PA2199 Probable dehydrogenase, Pseudomonas aeruginosa

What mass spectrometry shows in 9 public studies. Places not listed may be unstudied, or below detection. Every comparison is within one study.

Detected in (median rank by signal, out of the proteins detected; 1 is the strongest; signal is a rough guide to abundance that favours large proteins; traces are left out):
• cultured cells (Pseudomonas aeruginosa with Pseudomonas phage WCHPA-P1) | #980 of 3400 (1 study)
• cultured cells | #1100 of 3300 (7 studies, 230 to 2100)
• cultured cells (Pseudomonas aeruginosa with Pseudomonas phage phiKZ) | #1300 of 3000 (2 studies, 1100 to 1400)

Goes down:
• carbenicillin (4 h) vs untreated 4 h control [Pseudomonas aeruginosa clinical isolate LESB58 grown in cation-adjusted Mueller-Hinton broth]: 1.8-fold (n=4)